**RFX1 (MHC class II regulatory factor RFX1) in Homo sapiens [P22670] (entries 1 to 179 of 358)**

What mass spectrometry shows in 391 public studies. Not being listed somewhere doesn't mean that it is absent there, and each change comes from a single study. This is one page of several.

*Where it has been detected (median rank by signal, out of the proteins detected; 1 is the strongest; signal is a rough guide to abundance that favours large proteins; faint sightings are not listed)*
  thymus | rank 160 of 3100 (1 study)
  skin-derived mast cells | rank 690 of 4100 (1 study)
  SK-MEL-2 cells | rank 1200 of 6600 (1 study)
  OV231 cells | rank 1600 of 7200 (1 study)
  melanoma cells | rank 1600 of 7400 (1 study)
  PEO1 cells | rank 1500 of 6300 (1 study)
  1411H cells | rank 890 of 2100 (1 study)
  OV81.2 cells | rank 1800 of 7200 (1 study)
  COR-L24 cells | rank 2000 of 8500 (1 study)
  KYSE-270 cells | rank 2100 of 8300 (1 study)
  TT cells | rank 2100 of 8100 (1 study)
  lung tumor | rank 2100 of 6800 (2 studies, 1500 to 2700)
  OVCAR-3 cells | rank 2400 of 8700 (2 studies, 1400 to 3300)
  Flp-In T-REx 293 cells | rank 2400 of 8300 (1 study)
  D283 Med cells | rank 2500 of 9600 (1 study)
  SU.86.86 cells | rank 2300 of 7900 (1 study)
  cultured breast cell line | rank 2300 of 6900 (1 study)
  iPSC-derived neurons | rank 2500 of 7500 (2 studies, 1400 to 3600)
  SEM cells | rank 2600 of 8100 (1 study)
  mesangial cells | rank 2500 of 6800 (1 study)
  HT-29 cells | rank 2800 of 8300 (4 studies, 1500 to 4400)
  CD4+ T cells | rank 2800 of 7700 (2 studies, 2200 to 3300)
  BT-474 cells | rank 2400 of 5800 (4 studies, 2000 to 3800)
  intestine | rank 1600 of 2600 (1 study)
  skin tumor | rank 2600 of 6500 (1 study)
  colon cancer cells | rank 2600 of 6100 (1 study)
  foreskin fibroblasts | rank 3300 of 9000 (1 study)
  medulloblastoma tumor | rank 3200 of 8300 (1 study)
  TEX cells | rank 2900 of 6800 (1 study)
  MD55A3 cells | rank 3100 of 7700 (1 study)
  HFFF-TERT fibroblasts (Homo sapiens with Human betaherpesvirus 5) | rank 3000 of 7000 (2 studies, 2800 to 3200)
  SUM159PT cells | rank 2800 of 6000 (2 studies, 1800 to 3800)
  1321N1 cells | rank 3800 of 11000 (1 study)
  giant cell tumor of bone cells | rank 3100 of 7000 (1 study)
  CD3+ T cells | rank 2000 of 3100 (1 study)
  iPSC-derived cardiomyocytes | rank 3900 of 11000 (1 study)
  H1299 cells | rank 3200 of 7500 (2 studies)
  medulloblastoma | rank 3300 of 7700 (2 studies, 3100 to 3400)
  peripheral blood leukocytes | rank 2400 of 4100 (1 study)
  HaCaT cells | rank 3400 of 8400 (3 studies, 3100 to 3700)
  NCI-H660 cells | rank 3700 of 9500 (1 study)
  NCI-H1568 cells | rank 3200 of 7200 (1 study)
  memory T cells | rank 2800 of 5500 (1 study)
  MDA-MB-468 cells | rank 3400 of 8200 (2 studies, 3300 to 3600)
  T24 cells | rank 3400 of 7700 (2 studies, 3100 to 3700)
  Merkel cell carcinoma xenograft tumor (Homo sapiens with Mus musculus) | rank 4000 of 11000 (1 study)
  monocytes | rank 2400 of 3900 (1 study)
  pancreas | rank 3100 of 6300 (2 studies, 3100 to 3200)
  blastocyst | rank 3000 of 5800 (1 study)
  MOLM-13 cells | rank 3400 of 7600 (2 studies, 3300 to 3600)
  osteosarcoma cells | rank 3300 of 7100 (1 study)
  K029A cells | rank 3200 of 6600 (1 study)
  EA.hy926 cells | rank 3500 of 7900 (2 studies, 3100 to 4000)
  H441 cells | rank 3500 of 7700 (2 studies, 3300 to 3600)
  OCI-AML3 cells | rank 2600 of 4300 (1 study)
  A549 cells (Homo sapiens with Influenza A virus) | rank 3800 of 8800 (2 studies, 2000 to 5500)
  AML blasts | rank 3000 of 5800 (2 studies, 2700 to 3400)
  fibroblasts (Homo sapiens with Murine respirovirus) | rank 3400 of 7300 (1 study)
  T2 cells | rank 2800 of 4700 (1 study)
  tumor | rank 3200 of 6200 (1 study)
  AML cells | rank 3100 of 5800 (2 studies, 2700 to 3600)
  THP-1 macrophages | rank 3400 of 7100 (1 study)
  A431 cells | rank 3600 of 8000 (2 studies, 2800 to 4500)
  mammary epithelial and breast cancer cell lines | rank 2700 of 4300 (1 study)
  T-REx-293 cells | rank 3400 of 7100 (2 studies, 2800 to 4100)
  A549 cells (Homo sapiens with Simian adenovirus Y25 with Severe acute respiratory syndrome coronavirus 2) | rank 3300 of 6400 (1 study)
  NALM-6 cells | rank 3700 of 8100 (1 study)
  cancer cell lines | rank 3400 of 6600 (1 study)
  MCF-7 cells | rank 3500 of 7200 (13 studies, middle half 3000 to 4100)
  MIA PaCa-2 cells | rank 3400 of 6800 (5 studies, 3100 to 4200)
  embryonic stem cells | rank 3700 of 8100 (4 studies, 2900 to 4400)
  neural progenitor cells | rank 3400 of 6700 (2 studies, 3200 to 3700)
  MV4-11 cells | rank 3500 of 7000 (4 studies, 2700 to 4700)
  BT-549 cells | rank 2900 of 4800 (1 study)
  iPSC-derived macrophages | rank 4000 of 9100 (1 study)
  SK-N-BE(2) cells | rank 3400 of 6600 (2 studies, 3300 to 3400)
  DLD-1 cells | rank 4000 of 8900 (3 studies, 2800 to 5700)
  A375R cells | rank 3200 of 5600 (1 study)
  Ramos cells | rank 3500 of 6700 (2 studies, 3000 to 3900)
  proximal tubular epithelial cells | rank 3400 of 6400 (1 study)
  Hs 578T cells | rank 3200 of 5600 (2 studies, 2600 to 3800)
  naive T cells | rank 3100 of 5400 (1 study)
  451Lu cells | rank 2700 of 4000 (1 study)
  cervical squamous cell carcinoma cells | rank 3400 of 6300 (1 study)
  HaCaT cells (Homo sapiens with Human alphaherpesvirus 1) | rank 3300 of 5800 (1 study)
  CD34+ hematopoietic stem/progenitor cells | rank 3600 of 7000 (1 study)
  iPSC-derived microglia | rank 3500 of 6700 (2 studies, 3300 to 3800)
  NB1 cells | rank 4000 of 8300 (2 studies, 3600 to 4300)
  pleura | rank 3200 of 5500 (1 study)
  fibroblasts (Homo sapiens with Human betaherpesvirus 5) | rank 3600 of 6900 (1 study)
  lentoid bodies | rank 4100 of 8700 (1 study)
  OECM-1 cells | rank 3600 of 6700 (1 study)
  THP-1 macrophages (Homo sapiens with Vaccinia virus) | rank 3700 of 7200 (1 study)
  OPM-2 cells | rank 4000 of 8100 (1 study)
  HEK293T cells | rank 3700 of 7000 (19 studies, middle half 3300 to 4400)
  A375 cells | rank 3500 of 6500 (8 studies, middle half 3500 to 4300)
  H460 cells | rank 3600 of 6500 (1 study)
  urothelial cells | rank 3800 of 7500 (1 study)
  urothelial cells (Homo sapiens with BK polyomavirus) | rank 3800 of 7500 (1 study)
  CD8+ CAR-T cells | rank 3500 of 6400 (1 study)
  SK-OV-3 cells | rank 3100 of 4800 (1 study)
  HUVEC | rank 4200 of 8900 (2 studies, 3600 to 4800)
  CD4+CCR6+ T cells | rank 3100 of 5000 (1 study)
  Jurkat cells | rank 3800 of 7100 (10 studies, middle half 2900 to 4200)
  RS4;11 cells | rank 3400 of 5800 (1 study)
  SCC13 cells | rank 2900 of 4400 (1 study)
  DAOY cells | rank 3700 of 7000 (1 study)
  ovarian tumor | rank 4000 of 8100 (2 studies, 3500 to 4600)
  MEG-01 cells | rank 3800 of 7400 (1 study)
  renal proximal tubular epithelial cells | rank 3900 of 7500 (1 study)
  EBC-1 cells | rank 3800 of 7100 (1 study)
  T47D cells | rank 3100 of 4800 (1 study)
  VCaP cells | rank 3800 of 7100 (1 study)
  SK-MEL-28 cells | rank 4700 of 11000 (1 study)
  breast tumor | rank 3200 of 4900 (3 studies, 2500 to 3900)
  renal proximal tubular epithelial cells (Homo sapiens with BK polyomavirus) | rank 3900 of 7500 (1 study)
  MDA-MB-231 cells | rank 3800 of 6900 (8 studies, middle half 3400 to 4200)
  embryoid bodies | rank 4500 of 9500 (1 study)
  LS180 cells | rank 4800 of 11000 (1 study)
  fibroblasts | rank 3900 of 7300 (3 studies, 3400 to 4200)
  HEK293 cells | rank 3900 of 7100 (24 studies, middle half 3500 to 4200)
  mobilized peripheral blood CD34+ cells | rank 4200 of 8300 (1 study)
  LM2 cells | rank 3900 of 7400 (1 study)
  trophectoderm-like cells | rank 4300 of 8600 (1 study)
  MEL202 R625G-DEG cells | rank 4100 of 7900 (1 study)
  Panc 10.05 cells | rank 3400 of 5500 (1 study)
  HCT116 cells | rank 3800 of 6700 (15 studies, middle half 3500 to 4000)
  Calu-3 cells (Homo sapiens with Severe acute respiratory syndrome coronavirus 2) | rank 4000 of 7400 (1 study)
  U2OS cells | rank 3900 of 7000 (8 studies, middle half 3400 to 4300)
  A673 cells | rank 3600 of 5900 (2 studies, 3500 to 3700)
  T-ALL cells | rank 4000 of 7500 (1 study)
  22Rv1 cells | rank 3700 of 6300 (4 studies, 3400 to 4100)
  A549 cells | rank 4100 of 7700 (10 studies, middle half 3800 to 4900)
  HL-60 cells | rank 3500 of 5600 (2 studies, 3000 to 4100)
  bone marrow mesenchymal stem cells | rank 4000 of 7100 (1 study)
  K562 cells | rank 4000 of 7100 (13 studies, middle half 3200 to 4600)
  SK-N-BE(2) cells (Homo sapiens with Human alphaherpesvirus 3) | rank 3500 of 5600 (1 study)
  HT-1080 cells | rank 3700 of 6200 (2 studies, 2800 to 4700)
  TIG-3 cells | rank 3900 of 6700 (1 study)
  NCI-H929 cells | rank 4400 of 8500 (1 study)
  LP-1 cells | rank 4300 of 8100 (1 study)
  OCI-Ly1 cells | rank 4200 of 7900 (1 study)
  Huh7 cells (Homo sapiens with MERS coronavirus) | rank 4000 of 6900 (1 study)
  MelJuSo cells | rank 3900 of 6700 (1 study)
  SH-SY5Y cells | rank 4300 of 8000 (8 studies, middle half 3800 to 4500)
  T cells | rank 3400 of 5100 (1 study)
  PANC-1 cells | rank 4400 of 8500 (2 studies, 3800 to 5100)
  Ishikawa cells | rank 4000 of 6800 (1 study)
  liver sinusoidal endothelial cells | rank 4000 of 6800 (1 study)
  LS174T cells | rank 3700 of 6000 (1 study)
  SW1463 cells | rank 4500 of 8600 (1 study)
  PLB-985 cells | rank 3700 of 5900 (1 study)
  LNCaP cells | rank 4000 of 6700 (3 studies, 880 to 5600)
  UT-7 cells | rank 3700 of 5900 (1 study)
  fibroblasts (Homo sapiens with human cytomegalovirus) | rank 4000 of 6600 (1 study)
  cerebral organoids | rank 4300 of 7800 (1 study)
  leukemic stem/progenitor cells | rank 4300 of 7800 (1 study)
  NCI-H1975 cells | rank 4400 of 7900 (1 study)
  SNU-423 cells | rank 4000 of 6600 (1 study)
  JJN-3 cells | rank 4500 of 8400 (1 study)
  EOL-1 cells | rank 3700 of 5900 (1 study)
  NT2-D1 cells | rank 3500 of 5000 (1 study)
  JeKo-1 cells | rank 3600 of 5500 (1 study)
  MDA-MB-231-LM2 cells | rank 3700 of 5600 (1 study)
  neurons | rank 3700 of 5800 (1 study)
  peripheral blood mononuclear cells | rank 3800 of 6100 (4 studies, 2300 to 4600)
  SKOV3-IP1 cells | rank 3900 of 6300 (1 study)
  induced pluripotent stem cells | rank 4400 of 8000 (9 studies, middle half 4100 to 4500)
  pancreatic islets | rank 4100 of 6900 (1 study)
  MOLT-4 cells | rank 3900 of 6100 (1 study)
  H4 cells | rank 3500 of 5100 (1 study)
  LX-2 cells | rank 4200 of 7300 (2 studies, 3900 to 4500)
  PNT1A cells | rank 3600 of 5300 (1 study)
  craniopharyngioma | rank 3600 of 5300 (1 study)
  LPS141 cells | rank 4000 of 6600 (1 study)
  gastric cancer cell lines | rank 4300 of 7500 (1 study)
  HAP1 cells | rank 4200 of 7200 (3 studies, 3300 to 4800)
  articular chondrocytes | rank 4200 of 7200 (1 study)
  KBM-7 cells | rank 4300 of 7500 (1 study)